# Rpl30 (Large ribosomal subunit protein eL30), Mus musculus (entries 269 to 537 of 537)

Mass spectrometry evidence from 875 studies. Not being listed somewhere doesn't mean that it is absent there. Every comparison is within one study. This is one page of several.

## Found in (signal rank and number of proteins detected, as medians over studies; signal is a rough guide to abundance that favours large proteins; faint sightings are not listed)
  colon secretory progenitor cells [#510 of 1100 (1 study)]
  peripheral nerve [#820 of 2900 (1 study)]
  cortico-hippocampal neurons [#930 of 3800 (1 study)]
  brown adipose tissue [#940 of 3800 (12 studies, middle half 560 to 1500)]
  macrophages [#1100 of 5500 (2 studies, 130 to 2100)]
  NSC-34 cells [#1200 of 6300 (1 study)]
  cortical cultures [#990 of 4200 (1 study)]
  intestinal crypt (Paneth cell-enriched) [#490 of 1000 (1 study)]
  brain interstitial fluid [#350 of 510 (1 study)]
  podocytes [#1100 of 5500 (2 studies, 520 to 1800)]
  gastrocnemius muscle [#860 of 3100 (6 studies, 450 to 1700)]
  gonadal adipose tissue [#1200 of 6400 (1 study)]
  cerebral microvessels [#760 of 2300 (1 study)]
  forepaw [#960 of 3500 (1 study)]
  lung tumor-derived cells [#690 of 1800 (1 study)]
  tear fluid [#600 of 1300 (2 studies, 460 to 730)]
  hippocampus [#1100 of 4100 (41 studies, middle half 680 to 1400)]
  KP-1 cells [#1000 of 3600 (1 study)]
  heart left ventricle [#910 of 2900 (7 studies, 300 to 1400)]
  spinal cord [#980 of 3300 (5 studies, 590 to 1700)]
  neural retina [#1400 of 6200 (2 studies, 1300 to 1400)]
  hippocampal graft (Homo sapiens with Mus musculus) [#1500 of 7600 (1 study)]
  kidney tubules [#1400 of 6100 (2 studies, 1100 to 1600)]
  urine [#780 of 2000 (1 study)]
  liver endothelial cells [#1100 of 4100 (1 study)]
  KPK cells [#1100 of 3700 (1 study)]
  muscle [#1000 of 3500 (2 studies, 1000 to 1100)]
  diaphragm [#1400 of 6100 (1 study)]
  skeletal muscle [#1000 of 3200 (17 studies, middle half 410 to 1200)]
  brain [#1300 of 5000 (41 studies, middle half 830 to 1800)]
  full-grown oocytes [#1000 of 3200 (2 studies, 810 to 1200)]
  cortex [#900 of 2500 (3 studies, 790 to 940)]
  N9 microglia [#1400 of 6300 (1 study)]
  induced regulatory T cells [#1100 of 3800 (1 study)]
  bronchoalveolar lavage fluid [#810 of 1900 (2 studies, 610 to 1000)]
  adipose tissue [#1500 of 6500 (1 study)]
  medial prefrontal cortex [#930 of 2400 (1 study)]
  cultured hippocampal neurons [#1300 of 4400 (1 study)]
  MII oocytes [#1400 of 5200 (3 studies, 1100 to 1900)]
  cardiac endothelial cells [#890 of 2100 (1 study)]
  thalamus [#1400 of 5200 (2 studies, 970 to 1800)]
  prefrontal cortex [#1500 of 5600 (4 studies, 1400 to 1500)]
  rod photoreceptors [#650 of 1100 (1 study)]
  dentate gyrus granule cell layer [#1200 of 3700 (1 study)]
  sperm [#1300 of 4200 (3 studies, 1000 to 1500)]
  synovial fluid cells [#1100 of 3100 (1 study)]
  hippocampal CA pyramidal cell layer [#1300 of 3800 (1 study)]
  blood plasma [#1000 of 2400 (1 study)]
  aorta [#1300 of 4000 (4 studies, 480 to 1900)]
  cone photoreceptors [#710 of 1100 (1 study)]
  cortical astrocytes [#1400 of 3900 (2 studies, 340 to 2400)]
  kidney cortex [#910 of 1700 (2 studies, 620 to 1200)]
  colon enterocytes [#850 of 1500 (1 study)]
  liver sinusoidal endothelial cells [#1800 of 6500 (1 study)]
  striatum [#1600 of 5200 (8 studies, middle half 980 to 2300)]
  1-cell embryo [#1000 of 2000 (2 studies, 360 to 1700)]
  ventral mesencephalon [#870 of 1500 (1 study)]
  triceps brachii muscle [#1000 of 2000 (1 study)]
  2-cell embryo [#980 of 1800 (2 studies, 410 to 1600)]
  cortical projection neurons [#870 of 1400 (1 study)]
  4-cell embryo [#960 of 1700 (4 studies, 450 to 1500)]
  tibialis anterior muscle [#1000 of 2000 (3 studies, 280 to 1100)]
  forebrain [#1600 of 4700 (2 studies, 1100 to 2100)]
  hypothalamus [#1800 of 6000 (7 studies, 610 to 2300)]
  nucleus accumbens [#980 of 1700 (4 studies, 600 to 2000)]
  lacrimal gland [#920 of 1500 (1 study)]
  late 1-cell embryo [#1800 of 5200 (2 studies, 1300 to 2300)]
  cerebrospinal fluid [#1300 of 2500 (2 studies, 1000 to 1500)]
  MH22a cells [#2000 of 6300 (1 study)]
  caudate putamen [#1000 of 1500 (1 study)]
  renal proximal tubule cells [#1200 of 2000 (1 study)]
  superior mesenteric artery [#1300 of 2400 (1 study)]
  mixed forebrain culture [#1600 of 3300 (1 study)]
  ventral tegmental area [#1600 of 3200 (1 study)]
  heart infarct border zone [#1600 of 2900 (1 study)]
  late 2-cell embryo [#2200 of 5200 (2 studies, 1600 to 2700)]
  abscess interface (Mus musculus with Staphylococcus aureus) [#1400 of 2200 (1 study)]
  rectus femoris muscle [#1600 of 2700 (1 study)]

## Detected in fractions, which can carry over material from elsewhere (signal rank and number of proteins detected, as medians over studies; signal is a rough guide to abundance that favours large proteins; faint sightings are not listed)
  B16-F10 cells, protein aggregates [#23 of 1400 (1 study)]
  frontal cortex, synaptosomes [#43 of 3000 (1 study)]
  bone marrow-derived dendritic cells, phagosomes [#41 of 2300 (1 study)]
  stem cells, chromatin [#60 of 4300 (1 study)]
  forebrain, ribosome-enriched fraction [#22 of 400 (1 study)]
  neocortex, 80S ribosomes [#68 of 2200 (1 study)]
  neocortex, polysomes [#65 of 2000 (1 study)]
  pluripotent stem cells, chromatin [#120 of 5600 (1 study)]
  C2C12 cells, cytoplasm [#160 of 6900 (1 study)]
  embryonic stem cells, cytosol [#110 of 3300 (1 study)]
  E0771 LM2 cells, plasma membrane [#130 of 3300 (1 study)]
  cortical neuron soma, soma [#180 of 5800 (1 study)]
  brain, extracellular vesicles [#130 of 2300 (2 studies, 58 to 200)]
  hepatic stellate cells, cytosol [#150 of 3100 (1 study)]
  embryonic stem cells, ribosome-associated proteins [#75 of 730 (1 study)]
  bone marrow, membranes [#270 of 8500 (1 study)]
  J774 macrophages, light membranes [#170 of 3100 (1 study)]
  MC3T3-E1 cells, matrix vesicles [#130 of 1600 (1 study)]
  bone marrow neutrophils, neutrophil extracellular traps [#220 of 4600 (1 study)]
  GT1-7 cells, light organelle pellet [#190 of 3500 (1 study)]
  small intestinal epithelial cells, cytosol [#230 of 4900 (1 study)]
  small intestinal epithelial cells, membranes [#270 of 6400 (1 study)]
  embryonic tissues, ribosomes [#83 of 570 (1 study)]
  cortical neurons, membranes [#150 of 1900 (1 study)]
  mesothelial cells, cytosol [#230 of 4200 (1 study)]
  macrophages, ribosomes [#140 of 1400 (1 study)]
  testis, 80S ribosomes [#130 of 1400 (1 study)]
  mesothelial cells, membranes [#280 of 6000 (1 study)]
  bone marrow, cytoplasm [#330 of 7300 (1 study)]
  splenic dendritic cells, intracellular compartment [#160 of 1500 (1 study)]
  embryonic stem cells, nucleus [#260 of 4200 (3 studies, 220 to 610)]
  cancer-associated fibroblasts, culture medium [#240 of 3400 (1 study)]
  inferior colliculus, synaptosome-enriched P2 fraction [#300 of 4700 (1 study)]
  kidney, ribosomes [#79 of 310 (1 study)]
  Neuro-2a cells, soluble fraction [#160 of 1300 (1 study)]
  GT1-7 cells, mitochondria [#280 of 3400 (1 study)]
  embryonic stem cells, acid-extracted histones [#170 of 1200 (1 study)]
  bone marrow neutrophils, neutrophil extracellular traps (Mus musculus with SFTS virus) [#320 of 4200 (1 study)]
  hepatic stellate cells, membranes [#300 of 3900 (1 study)]
  liver, mitochondria [#230 of 2200 (5 studies, 60 to 670)]
  pancreatic ductal adenocarcinoma cells, integrin adhesion complexes [#100 of 420 (1 study)]
  brown adipocytes, mitochondria [#290 of 3200 (1 study)]
  brain, pericentric heterochromatin [#280 of 2800 (1 study)]
  Neuro-2a cells, insoluble fraction [#150 of 800 (1 study)]
  pancreas, extracellular matrix-enriched fraction [#190 of 1200 (1 study)]
  embryonic stem cells, ribosome pellet [#150 of 730 (1 study)]
  pancreas, peptide fraction (molecular weight cut-off filtrate) [#130 of 510 (1 study)]
  liver, pericentric heterochromatin [#280 of 2100 (1 study)]
  liver, cytoplasm [#490 of 6600 (1 study)]
  placenta, extracellular vesicles [#220 of 1200 (1 study)]
  cytotoxic T cells, culture medium [#200 of 1000 (1 study)]
  embryonic stem cells, mitotic chromosomes [#360 of 3100 (1 study)]
  embryonic fibroblasts, membranes [#400 of 3700 (1 study)]
  hepatocytes, culture medium [#250 of 1400 (1 study)]
  splenic dendritic cells, plasma membrane [#270 of 1400 (1 study)]
  spinal cord, insoluble fraction [#480 of 3800 (1 study)]
  bone marrow-derived macrophages, culture medium [#270 of 1200 (1 study)]
  T-cell blasts, exosomes [#450 of 3100 (1 study)]
  Engelbreth-Holm-Swarm sarcoma, extracellular matrix [#330 of 1600 (1 study)]
  retina, membranes [#530 of 4200 (1 study)]
  C2C12 cells, nucleus [#640 of 5800 (1 study)]
  embryonic fibroblasts, chromatin gradient fraction 2 [#370 of 1900 (1 study)]
  heart, decellularized extracellular matrix [#450 of 2600 (1 study)]
  embryonic stem cells, nuclear extract [#500 of 3200 (2 studies, 490 to 510)]
  primary hepatocytes, culture medium [#480 of 2900 (1 study)]
  MIN6 cells, extracellular vesicles [#290 of 1100 (1 study)]
  iKras PDAC cells, RNA-bound proteins (OOPS interface) [#420 of 2200 (1 study)]
  liver, membranes [#540 of 3500 (1 study)]
  tail tendon, soluble fraction [#470 of 2600 (1 study)]
  9091 pancreatic cancer cells, culture medium [#490 of 2700 (1 study)]
  cerebral cortex, cytosol [#870 of 8200 (1 study)]
  brain endothelial cells, culture medium [#430 of 2000 (1 study)]
  pachytene/diplotene/diakinesis spermatocytes, chromatin [#460 of 2000 (1 study)]
  adipocytes, extracellular vesicles [#420 of 1800 (1 study)]
  hippocampus, soluble fraction [#390 of 1500 (1 study)]
  brain microvessels, microvascular fragments [#1000 of 9100 (1 study)]
  T-cell blasts, T-cell immunological synaptosomes [#610 of 3300 (1 study)]
  embryonic stem cells, chromatin [#620 of 3400 (6 studies, 94 to 820)]
  MH-S cells, extracellular vesicles [#700 of 4300 (1 study)]
  liver, post-nuclear supernatant [#660 of 3800 (1 study)]
  embryonic fibroblasts, cytoplasm [#490 of 2000 (1 study)]
  heart, membranes [#680 of 3800 (2 studies, 400 to 960)]
  embryonic fibroblasts, chromatin gradient fraction 4 [#480 of 1900 (1 study)]
  brain, nucleus [#650 of 3100 (1 study)]
  retina photoreceptor segments, photoreceptor segments [#650 of 3000 (1 study)]
  heart left ventricle, soluble fraction [#730 of 3800 (1 study)]
  dermal microvascular endothelial cells, extracellular vesicles [#680 of 3300 (1 study)]
  bone marrow-derived macrophages, phagosomes [#560 of 2100 (1 study)]
  brown adipose tissue, mitochondria [#660 of 2700 (2 studies, 320 to 990)]
  cortical neuron neurites, neurites [#870 of 4500 (1 study)]
  liver, nuclear extract [#1000 of 6500 (1 study)]
  dental epithelium, nucleus [#590 of 2000 (1 study)]
  skeletal muscle, soluble fraction [#730 of 3100 (1 study)]
  hippocampus, cytosol [#1200 of 7800 (1 study)]
  liver, nucleus [#710 of 2800 (1 study)]
  iKras PDAC cells, OOPS organic phase [#700 of 2600 (1 study)]
  gonadal white adipocytes, culture medium [#1100 of 6900 (1 study)]
  SCLC cells, extracellular vesicles [#670 of 2300 (1 study)]
  RAW264.7 cells, phagosomes [#760 of 2800 (1 study)]
  8661 pancreatic cancer cells, culture medium [#760 of 2600 (1 study)]
  hippocampus, synaptosomes [#1100 of 5600 (2 studies, 670 to 1600)]
  epiblast stem cells, chromatin [#1000 of 4000 (1 study)]
  liver, extracellular matrix [#840 of 2800 (1 study)]
  lung, extracellular vesicles [#970 of 3600 (1 study)]
  early differentiated embryonic stem cells, chromatin [#1100 of 4200 (1 study)]
  kidney, nuclear extract [#1500 of 7200 (1 study)]
  primary myoblasts, cytoplasm [#1100 of 3800 (1 study)]
  pancreas, soluble fraction [#1100 of 4000 (1 study)]
  cerebral cortex, synaptosomes [#1900 of 8100 (1 study)]
  lung, nuclear extract [#1900 of 7400 (1 study)]

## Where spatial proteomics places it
  ribosome [kidney, liver, tibialis anterior muscle]

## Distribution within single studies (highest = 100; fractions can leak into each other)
  blastocyst 100, morula 45, germinal vesicle oocytes 18, 8-cell embryo 15, down to 4-cell embryo 9
  liver 100, kidney 56, brain 42
  thymus 100, spleen 74, lung 39, kidney 10
  blastocyst 100, morula 46, 8-cell embryo 32, MII oocytes 24, down to 4-cell embryo 13
  liver 100, kidney 65, brain 36
  bone marrow 100, spleen 79, liver 48, kidney 42, down to skeletal muscle 18
  dorsal root ganglion 100, paw skin 100, dorsal spinal cord 27, sciatic nerve 20
  fractions of neural stem cells: cytosol 100, whole 53, nucleus 20
  fractions of 4T1 cells: 2800 g pellet 100, large extracellular vesicles 46, small extracellular vesicles 40, blebbisomes 36, down to motile vesicles 2

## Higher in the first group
  mouse oocytes and preimplantation embryos | 8-cell embryo vs 4-cell embryo | 2.2× (n=3)
  primary B cells from mouse lymph nodes, activated in culture | LPS + IL-4 stimulation vs naive | 1.9× (n=3)
  CD19+ B cells sorted from lymph nodes of adult C57BL/6 mice | LPS and IL-4 (24 h) vs naive | 2.1× (n=3)
  B cells purified from lymph nodes of adult C57BL/6 mice | anti-CD40 (40 h) vs naive | 1.5× (n=3)
  B cells purified from lymph nodes of adult C57BL/6 mice | anti-IgM (40 h) vs naive | 2.4× (n=3)
  B cells purified from lymph nodes of adult C57BL/6 mice | anti-IgM + anti-CD40 (40 h) vs naive | 2.4× (n=3)
  B cells purified from lymph nodes of adult C57BL/6 mice | anti-IgM + anti-CD40 + IL-4 (40 h) vs naive | 2.2× (n=3)
  B cells purified from lymph nodes of adult C57BL/6 mice | anti-IgM + IL-4 (40 h) vs naive | 1.8× (n=3)
  blastocysts from C57BL/6J female x PWK/PhJ male mice, cultured in vitro from 8-cell embryos vs full-grown oocytes of C57BL/6J female mice | blastocyst vs full-grown oocyte | 4.7× (n=2)
  single pre-implantation mouse embryos | mTOR inhibitor (2 days) vs normal E4.5 | 1.7× (n=5)
  brain of adult male C57BL/6 mice | repetitive mild closed head injury with vehicle vs naive uninjured | 3.9× (n=4)
  CD8+ T cells from wild-type mice | CD3/CD28 stimulation for 48 h vs not stimulated, Foxk1 knockout | 2× (n=4)
  corpus callosum of mice | lysolecithin lesion at 7 dpi vs no injection | 6.2× (n=4)
  corpus callosum of mice | lysolecithin lesion at 14 dpi vs no injection | 4× (n=5)
  mouse E14Tg2a embryonic stem cells | 2iL to serum/LIF for 3 days vs 2iL | 1.6× (n=3)
  ribosome-associated proteins enriched by RAPIDASH from mouse E14 embryonic stem cells vs ribosome-containing sucrose cushion pellet from mouse E14 embryonic stem cells | RAPIDASH eluate vs sucrose cushion pellet | 2.1× (n=3)
  heart tissue of mice | heterozygous Chchd10 mutant knock-in vs wild type | 1.4× (n=4)
  mitochondria isolated from liver of adult C3H/HeJ mice | DEN-induced tumor vs nontumor tissue of DEN-treated mice | 1.6× (n=9)
  liver of BALB/c nude mice | SEKI melanoma xenograft cachexia vs tumour-free controls, females | 1.4× (n=2)
  cultured primary mouse mast cells | IgE and IL-33 vs untreated | 1.6× (n=4)
  cultured primary mouse mast cells | IL-4 and IL-33 vs untreated | 1.7× (n=4)
  cultured primary mouse mast cells | IgE, IL-4 and IL-33 vs untreated | 2× (n=4)
  mouse oocytes and pre-implantation embryos, zona pellucida removed | morula vs 8-cell embryo | 2.9× (n=2)
  naive CD4+ T cells purified from spleens of mice | 24 h activation with anti-CD3/CD28 vs resting, young mice | 2× (n=3)
  mouse NIH-3T3 fibroblasts | valinomycin vs vehicle | 1.8× (n=3)
  primary hepatocytes isolated from liver of adult male C57BL/6NTac mice and 2D-cultured vs liver of adult male C57BL/6NTac mice | 24 h 2D culture of primary hepatocytes vs whole liver | 2.2× (n=8)
  sorted male germ cells from mouse testis | early diplotene vs late pachytene spermatocytes | 1.6× (n=3)

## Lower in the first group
  secreted proteins in concentrated culture supernatant of mouse 9091 pancreatic cancer cells | trametinib plus nintedanib (3 days) vs untreated | 1.7× (n=3)
  secreted proteins in concentrated culture supernatant of mouse 9091 pancreatic cancer cells | trametinib plus nintedanib (7 days) vs untreated | 1.8× (n=3)
  adipocyte-derived extracellular vesicles from epididymal white adipose tissue of male C57BL/6J mice, isolated by ultracentrifugation | obese vs lean mice, ultracentrifugation-isolated AdEVs | 1.9× (n=4)
  brain of C57BL/6J mice | 4 weeks vs 1 week of age | 2.1× (n=9)
  cerebellum of adult mice | insulin glargine vs vehicle, in Atm knockout | 2.7× (n=3)
  cultured mouse cells with mutant ZNG1 vs cultured mouse cells with wild-type ZNG1 | ZNG1 mutant vs wild type, both with Beng50 | 2.4× (n=4)
  neutrophils differentiated from mouse Hoxb8 cells for 4 days vs mouse Hoxb8 cell-derived progenitors, before differentiation | day 4 neutrophils vs day 0 progenitors, control cells | 2.1× (n=3)
  immortalized mouse macrophages (wild type) | LPS (24 h) vs untreated | 1.6× (n=3)
  immortalized mouse macrophages with CRISPR MARCKS knockout | LPS (24 h) vs untreated, in MARCKS knockout cells | 1.7× (n=3)
  mini-gut organoids grown from mouse Lgr5+ intestinal stem cells in Matrigel | differentiated enterocyte-like state (Wnt inhibition with IWP-2) vs crypt-like state (Wnt stimulation with CHIR99021) | 1.6× (n=3)
  mini-gut organoids grown in Matrigel from mouse Lgr5+ intestinal stem cells | differentiated (Wnt inhibition, IWP-2) vs crypt-like (Wnt stimulation, CHIR99021) | 1.6× (n=3)
  cytoplasmic fraction of livers from 3-month-old C57BL/6 mice | hepatocyte-specific Atg7 knockout vs control | 1.5×
  matrix vesicles isolated from extracellular matrix of MC3T3-E1 mouse osteoblast cultures | day 21 vs day 7 of osteogenic differentiation | 3.8× (n=3)
  SILAC heavy-labelled mouse MIN6 insulinoma cells | lean-mouse adipocyte EVs (ultracentrifugation) vs vehicle | 1.6× (n=4)
  neocortex lysate of CD-1 mice | E15.5 vs E14 | 1.7× (n=3)
  tibialis anterior skeletal muscle of adult mice | p300/CBP double knockout (day 5) vs wild type | 1.3× (n=3)

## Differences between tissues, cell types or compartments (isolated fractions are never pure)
  extracellular vesicles from mouse 4T1 breast cancer cells | MoVes vs small EVs | 16× lower (n=3)
  extracellular vesicles from mouse 4T1 breast cancer cells | MoVes vs large EVs | 23× lower (n=3)
  Mus musculus | brain capillary fraction vs whole brain lysate | 1.8× higher (n=4)
  Mus musculus | isolated brain endothelial cells vs full brain tissue | 2.3× higher (n=4)
  Mus musculus synaptic membranes | cerebellum vs hippocampus, males | 2.3× higher (n=4)
  Mus musculus | dorsal spinal cord vs dorsal root ganglia | 3.3× lower (n=6)
  Mus musculus | kidney vs brain | 1.8× higher (n=2)
  Mus musculus nuclear extract | kidney vs liver, ZT4 | 1.5× lower (n=3)
  Mus musculus nuclear extract | kidney vs liver, ZT7 | 4.2× lower (n=3)
  Mus musculus | Lgr5-high cells vs Lgr5-low cells | 1.5× higher (n=12)
  Mus musculus | liver vs kidney | 1.6× higher (n=4)
  Mus musculus | liver vs brain | 2.4× higher (n=2)
  Mus musculus | liver vs brain | 2.8× higher (n=2)
  Mus musculus | lung vs kidney | 3.2× higher (n=3)
  Mus musculus nuclear extract | lung vs liver, ZT7 | 6.7× lower (n=3)
  mouse neural stem cells | nucleus vs whole cell input | 2.6× lower (n=4)
  mouse neural stem cells | nucleus vs cytosol | 5× lower (n=4)
  Mus musculus | preCFU-E vs preMegE, both wild type | 1.5× higher (n=3)
  Mus musculus | outer nuclear layer vs photoreceptor segments, in control mice | 1.9× lower (n=6)
  Mus musculus T-cell blasts | TIS vs parental cell lysate | 1.7× higher (n=3)

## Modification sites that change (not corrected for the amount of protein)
  S10 phosphorylation (P62889): ULK1/ULK2 double knockout mouse embryonic fibroblasts | HBSS starvation (1 h) vs fed DMEM, in ULK1-re-expressing cells | 2× higher (n=5)
  S10 phosphorylation (P62889): hippocampus of adult male C57BL/6N mice | pilocarpine-induced status epilepticus vs mock treatment, both 4 h after, diazepam given to both | 1.4× higher (n=4)
  S10 phosphorylation (P62889): liver of mice | long-acting glucagon analogue vs vehicle, chow diet | 6.2× higher (n=4)
  S10 phosphorylation (P62889): liver of mice | long-acting glucagon analogue vs vehicle, wild type on high-fat diet | 4.6× higher (n=4)
  S10 phosphorylation (P62889): quiescent primary lung fibroblasts from mice, grown to confluence in culture | 32 °C vs 37 °C, both in 350 mOsm/l medium | 1.5× lower (n=2)
  S13 phosphorylation (P62889): mouse Ba/F3 cells expressing FLT3-ITD with the insertion in the juxtamembrane domain | quizartinib (24 h) vs untreated | 1.8× higher (n=4)
  S13 phosphorylation (P62889): quiescent primary lung fibroblasts from mice, grown to confluence in culture | 32 °C vs 37 °C, both in 350 mOsm/l medium | 1.8× lower (n=2)
  S16 phosphorylation (P62889): hippocampus of adult male C57BL/6N mice | pilocarpine-induced status epilepticus vs mock treatment, both 4 h after, diazepam given to both | 1.8× higher (n=4)